**ptxS, HTH-type transcriptional regulator PtxS, Pseudomonas aeruginosa**

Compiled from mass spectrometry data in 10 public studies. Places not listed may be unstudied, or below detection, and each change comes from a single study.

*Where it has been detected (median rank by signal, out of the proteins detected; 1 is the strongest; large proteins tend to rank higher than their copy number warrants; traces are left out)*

* cultured cells; #1400 of 3800 (7 studies, 220 to 2300)
* cultured cells (Pseudomonas aeruginosa with Pseudomonas phage WCHPA-P1); #1500 of 3400 (1 study)
* cultured cells (Pseudomonas aeruginosa with Pseudomonas phage phiKZ); #1400 of 2700 (1 study)

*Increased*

* oxaborole-resistant mutant 5 vs wild type, in Pseudomonas aeruginosa cultured in LB medium to early stationary phase: 3.2x (n=4)
* oxaborole-resistant mutant 7 vs wild type, in Pseudomonas aeruginosa cultured in LB medium to early stationary phase: 2.8x (n=4)
* oxaborole-resistant mutant 10 vs wild type, in Pseudomonas aeruginosa cultured in LB medium to early stationary phase: 2.1x (n=4)